## MGAL_10B026660, Peptidyl-prolyl cis-trans isomerase, Mytilus galloprovincialis

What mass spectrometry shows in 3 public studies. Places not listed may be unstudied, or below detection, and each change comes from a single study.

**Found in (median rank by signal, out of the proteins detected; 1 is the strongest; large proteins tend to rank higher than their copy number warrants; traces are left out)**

* gill | rank 57 of 3600 (1 study)
* hemocytes | rank 66 of 1100 (1 study)
* oocytes | rank 120 of 2700 (1 study)